== MCU, Calcium uniporter protein in Gallus gallus ==

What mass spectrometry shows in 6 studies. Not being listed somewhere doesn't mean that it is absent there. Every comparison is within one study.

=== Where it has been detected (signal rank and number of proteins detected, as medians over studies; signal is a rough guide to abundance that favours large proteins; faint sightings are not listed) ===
breast muscle: rank 620 of 1300 (1 study)
brain: rank 1600 of 6300 (1 study)
chondrogenic micromass culture: rank 2200 of 5900 (1 study)
midbrain: rank 3600 of 5800 (1 study)

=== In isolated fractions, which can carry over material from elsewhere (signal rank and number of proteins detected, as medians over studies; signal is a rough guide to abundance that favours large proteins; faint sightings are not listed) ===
pectoralis major muscle, sarcoplasmic reticulum: rank 210 of 1700 (1 study)

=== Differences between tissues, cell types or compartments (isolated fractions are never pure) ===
migrasomes (collagen) vs cell body, in Gallus gallus embryo cells: 1.8× higher (n=3)
migrasomes (trypsin) vs cell body, in Gallus gallus embryo cells: 2.2× higher (n=2)